## Ptprn2, Receptor-type tyrosine-protein phosphatase N2, Rattus norvegicus

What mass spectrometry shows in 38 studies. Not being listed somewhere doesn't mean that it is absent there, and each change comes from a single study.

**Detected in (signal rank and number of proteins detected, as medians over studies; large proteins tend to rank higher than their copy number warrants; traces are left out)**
- neurointermediate lobe of pituitary	no. 86 of 7400 (2 studies, 68 to 100)
- cerebrospinal fluid	no. 74 of 990 (1 study)
- prefrontal cortex	no. 23 of 64 (1 study)
- amygdala	no. 27 of 76 (1 study)
- gastrocnemius muscle	no. 80 of 400 (1 study)
- hypothalamus	no. 43 of 77 (1 study)
- dorsal striatum	no. 46 of 66 (1 study)
- INS-1 cells	no. 590 of 5000 (1 study)
- lateral septum	no. 660 of 3800 (1 study)
- medial amygdala	no. 840 of 4500 (1 study)
- INS-1E cells	no. 1100 of 6300 (2 studies, 1000 to 1100)
- visual cortex	no. 790 of 1900 (1 study)
- nucleus accumbens	no. 1300 of 4600 (3 studies, 33 to 1700)
- spinal cord	no. 2000 of 6200 (3 studies, 700 to 2700)
- INS-1 832/13 cells	no. 1600 of 3200 (1 study)
- cultured neuronal cells	no. 2200 of 6300 (1 study)
- hippocampus	no. 1900 of 4600 (8 studies, middle half 1700 to 2600)
- neocortex	no. 1900 of 3300 (1 study)
- frontal cortex	no. 2500 of 5800 (2 studies, 1700 to 3300)
- brain	no. 2200 of 3300 (5 studies, 1900 to 2500)
- medial prefrontal cortex	no. 2600 of 4500 (1 study)
- cortical neurons	no. 2800 of 4700 (1 study)
- cerebellum molecular layer	no. 3200 of 5100 (1 study)

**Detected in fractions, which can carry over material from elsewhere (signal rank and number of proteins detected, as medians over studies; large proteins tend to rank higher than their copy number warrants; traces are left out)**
- INS-1E cells, membranes	no. 460 of 9300 (1 study)
- brain, synaptic vesicles	no. 320 of 2300 (2 studies, 280 to 370)
- INS-1E cells, nucleus	no. 1000 of 9300 (1 study)
- cultured neurons, membranes	no. 520 of 2300 (1 study)
- cultured neuronal cells, culture medium	no. 680 of 2900 (1 study)

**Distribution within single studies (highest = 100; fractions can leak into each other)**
- fractions of INS-1E cells: membranes 100, nucleus 56, whole 40, cytoplasm 3

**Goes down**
- rat INS-1E insulinoma cells; thapsigargin 200 nM (24 h) vs untreated: 1.4× (n=2)

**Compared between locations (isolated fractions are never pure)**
- Rattus norvegicus brain; synaptic vesicle fraction vs synaptosome fraction: 8.2× higher (n=3)
- Rattus norvegicus INS-1E cells; cytoplasm vs total lysate: 17× lower (n=3)
- Rattus norvegicus INS-1E cells; membrane fraction vs total lysate: 2.1× higher (n=3)